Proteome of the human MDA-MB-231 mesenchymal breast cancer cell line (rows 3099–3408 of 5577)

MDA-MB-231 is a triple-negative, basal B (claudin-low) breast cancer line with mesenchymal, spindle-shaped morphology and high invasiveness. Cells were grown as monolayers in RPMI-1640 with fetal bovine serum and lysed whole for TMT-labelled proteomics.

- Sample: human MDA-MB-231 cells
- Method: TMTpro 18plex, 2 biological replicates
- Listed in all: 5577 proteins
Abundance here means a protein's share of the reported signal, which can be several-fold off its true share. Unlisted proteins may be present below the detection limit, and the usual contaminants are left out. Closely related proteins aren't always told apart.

- ACBD3; 79 ppm
- FKBP3; 79 ppm
- SMARCD1; 79 ppm
- GMDS; 79 ppm
- HECTD4; 79 ppm
- UBE2C; 79 ppm
- MRPL48; 79 ppm
- HECTD3; 79 ppm
- RBBP6; 79 ppm
- WWP2; 79 ppm
- DPM1; 79 ppm
- RAB4A; 79 ppm
- IRS1; 79 ppm
- ABLIM1; 79 ppm
- CLPTM1L; 79 ppm
- ELMO2; 79 ppm
- CBX5; 79 ppm
- AVL9; 79 ppm
- TAF7; 79 ppm
- NCK1; 78 ppm
- MRPS18C; 78 ppm
- VPS18; 78 ppm
- LAMB2; 78 ppm
- TFG; 78 ppm
- GOLIM4; 78 ppm
- LSM4; 78 ppm
- YY1; 78 ppm
- C11orf98; 78 ppm
- HEATR5A; 78 ppm
- MPC2; 78 ppm
- CBL; 78 ppm
- SNX15; 78 ppm
- LMAN1; 78 ppm
- PTCD1; 78 ppm
- PPM1A; 78 ppm
- ABCC4; 77 ppm
- BLVRB; 77 ppm
- H2AC21; 77 ppm
- CLINT1; 77 ppm
- GADD45GIP1; 77 ppm
- DYNLRB1; 77 ppm
- NMI; 77 ppm
- CHMP4A; 77 ppm
- CEP97; 77 ppm
- CTTNBP2NL; 77 ppm
- RRP36; 77 ppm
- EXOC5; 77 ppm
- SETX; 77 ppm
- LPCAT4; 77 ppm
- DDX19B; 77 ppm
- MARK2; 77 ppm
- RAD18; 77 ppm
- CHMP7; 77 ppm
- RBM26; 77 ppm
- ZYG11B; 77 ppm
- MT-ND5; 77 ppm
- NRDE2; 77 ppm
- ELP3; 77 ppm
- EMG1; 77 ppm
- GCC1; 76 ppm
- SRGAP1; 76 ppm
- PTDSS2; 76 ppm
- COMMD2; 76 ppm
- MRPL47; 76 ppm
- NAGLU; 76 ppm
- ELMOD2; 76 ppm
- CHTOP; 76 ppm
- MRPS9; 76 ppm
- ARPIN; 76 ppm
- THRAP3; 76 ppm
- APOOL; 76 ppm
- MEX3D; 76 ppm
- GSK3A; 76 ppm
- LNPK; 76 ppm
- SMYD3; 76 ppm
- UTP3; 76 ppm
- RMND5A; 76 ppm
- CHMP1A; 76 ppm
- TRIP4; 76 ppm
- TTC5; 76 ppm
- ERCC5; 76 ppm
- QTRT2; 76 ppm
- ACP1; 76 ppm
- MRPL17; 76 ppm
- MYO5C; 76 ppm
- WASF2; 76 ppm
- PFKFB3; 75 ppm
- MTMR14; 75 ppm
- NUP35; 75 ppm
- DSG2; 75 ppm
- BRD7; 75 ppm
- RBM5; 75 ppm
- KIF1C; 75 ppm
- GINS3; 75 ppm
- KIAA1217; 75 ppm
- LIMCH1; 75 ppm
- LSM8; 75 ppm
- TBC1D10B; 75 ppm
- UBR7; 75 ppm
- F3; 75 ppm
- NQO2; 75 ppm
- MRPL22; 75 ppm
- SIRT2; 75 ppm
- HTATIP2; 75 ppm
- PPM1B; 75 ppm
- MIPEP; 75 ppm
- JMY; 75 ppm
- FXR2; 75 ppm
- CEMIP2; 75 ppm
- PAPSS1; 75 ppm
- PHF14; 75 ppm
- GOLM1; 74 ppm
- TNRC6B; 74 ppm
- SH3PXD2B; 74 ppm
- WAC; 74 ppm
- ALG5; 74 ppm
- CEP192; 74 ppm
- CDC42BPA; 74 ppm
- GORASP2; 74 ppm
- TOMM7; 74 ppm
- ZNF574; 74 ppm
- NFRKB; 74 ppm
- INO80; 74 ppm
- CDC25C; 74 ppm
- YBX1; 74 ppm
- PLIN2; 74 ppm
- PEX6; 74 ppm
- PCIF1; 74 ppm
- PSME3IP1; 74 ppm
- ERMP1; 74 ppm
- JUND; 74 ppm
- NECAP2; 74 ppm
- GCA; 74 ppm
- TACO1; 74 ppm
- BECN1; 74 ppm
- PICK1; 74 ppm
- RPS28; 74 ppm
- SEC14L2; 74 ppm
- ATP8B1; 74 ppm
- RNASET2; 73 ppm
- YIPF3; 73 ppm
- MYO5A; 73 ppm
- PEF1; 73 ppm
- COX7A2L; 73 ppm
- XPNPEP3; 73 ppm
- PFN2; 73 ppm
- YKT6; 73 ppm
- LACTB; 73 ppm
- DECR2; 73 ppm
- LSM12; 73 ppm
- URM1; 73 ppm
- PRRC1; 73 ppm
- CSTB; 73 ppm
- ACP2; 73 ppm
- PACSIN2; 73 ppm
- MTX2; 73 ppm
- ADD1; 73 ppm
- PHKA1; 73 ppm
- SLC12A2; 73 ppm
- NBEAL2; 73 ppm
- L1CAM; 73 ppm
- MAN1B1; 73 ppm
- NTPCR; 73 ppm
- WDR48; 73 ppm
- GSK3B; 73 ppm
- LRCH4; 73 ppm
- ZWINT; 72 ppm
- RAB11B; 72 ppm
- CTBP1; 72 ppm
- NR3C1; 72 ppm
- SRA1; 72 ppm
- MSL3; 72 ppm
- SRSF5; 72 ppm
- CDCA8; 72 ppm
- MIOS; 72 ppm
- KIF22; 72 ppm
- RAD51C; 72 ppm
- KIAA0319L; 72 ppm
- NAA16; 72 ppm
- GTPBP1; 72 ppm
- OSGEPL1; 72 ppm
- PREB; 72 ppm
- BRD8; 72 ppm
- CENPC; 72 ppm
- SNX14; 72 ppm
- ALG8; 72 ppm
- TERF2; 72 ppm
- MMAB; 72 ppm
- MLH1; 72 ppm
- PIR; 72 ppm
- PLA2G15; 72 ppm
- VMA21; 72 ppm
- SF3B5; 71 ppm
- IKBKG; 71 ppm
- SIPA1; 71 ppm
- UPF3B; 71 ppm
- SFXN2; 71 ppm
- GOLGA5; 71 ppm
- RNF14; 71 ppm
- TPCN1; 71 ppm
- VTI1B; 71 ppm
- SLC35A4; 71 ppm
- VPS39; 71 ppm
- DDX19A; 71 ppm
- CCDC12; 71 ppm
- TGFB1I1; 71 ppm
- FABP5; 71 ppm
- GCLM; 71 ppm
- ANO10; 71 ppm
- ATG16L1; 71 ppm
- STK24; 71 ppm
- HGS; 71 ppm
- MKNK1; 71 ppm
- RAB13; 71 ppm
- ASAP2; 71 ppm
- DNAJC10; 71 ppm
- NGDN; 71 ppm
- GPR89B; 71 ppm
- LRRC1; 71 ppm
- CASP6; 71 ppm
- RPS26; 71 ppm
- AIDA; 71 ppm
- RAF1; 71 ppm
- PLXNA1; 71 ppm
- UGGT2; 70 ppm
- STX8; 70 ppm
- ASRGL1; 70 ppm
- RPS6KA3; 70 ppm
- ARMH3; 70 ppm
- WDFY1; 70 ppm
- ZBTB33; 70 ppm
- UBAC2; 70 ppm
- MAP3K20; 70 ppm
- UCKL1; 70 ppm
- EHMT1; 70 ppm
- MTG2; 70 ppm
- ACTR6; 70 ppm
- NFATC2IP; 70 ppm
- HLA-A; 70 ppm
- SYPL1; 70 ppm
- DTWD1; 70 ppm
- STX12; 70 ppm
- TAF2; 70 ppm
- MPP7; 70 ppm
- SH3GLB2; 70 ppm
- FADS1; 70 ppm
- CDK9; 70 ppm
- PCF11; 70 ppm
- GIT1; 70 ppm
- PIKFYVE; 70 ppm
- WDR77; 70 ppm
- TMCO1; 69 ppm
- POLR3C; 69 ppm
- LYPLAL1; 69 ppm
- TXNL4A; 69 ppm
- ATP2C1; 69 ppm
- STAT6; 69 ppm
- ENY2; 69 ppm
- TPM3; 69 ppm
- ZNF217; 69 ppm
- EIPR1; 69 ppm
- LRRFIP2; 69 ppm
- EFR3A; 69 ppm
- MED8; 69 ppm
- DAP; 69 ppm
- CNOT10; 69 ppm
- UFC1; 69 ppm
- PLCG1; 69 ppm
- MBLAC2; 69 ppm
- STX16; 69 ppm
- SLC7A5; 69 ppm
- CEP350; 69 ppm
- POGLUT1; 69 ppm
- TTI2; 69 ppm
- WDR7; 69 ppm
- PTCD2; 69 ppm
- TRIM32; 68 ppm
- KIF14; 68 ppm
- ATP5MF; 68 ppm
- GIGYF2; 68 ppm
- LAMB1; 68 ppm
- LRCH1; 68 ppm
- MED4; 68 ppm
- GTF2E1; 68 ppm
- TRIM16; 68 ppm
- FAM107B; 68 ppm
- RPS21; 68 ppm
- NUF2; 68 ppm
- UBE2H; 68 ppm
- SCPEP1; 68 ppm
- MROH1; 68 ppm
- PEX16; 68 ppm
- THAP12; 68 ppm
- NSMCE3; 68 ppm
- SLC35B2; 68 ppm
- SPTY2D1; 68 ppm
- POLR2C; 68 ppm
- PAXBP1; 68 ppm
- WBP11; 68 ppm
- CCDC91; 68 ppm
- ENGASE; 68 ppm
- CSTF2T; 68 ppm
- PHLDA2; 68 ppm
- PKP3; 68 ppm
- NDUFS7; 68 ppm
- ORC2; 68 ppm
- ARHGEF12; 67 ppm
- CDK5RAP1; 67 ppm
- RAB30; 67 ppm
- CGGBP1; 67 ppm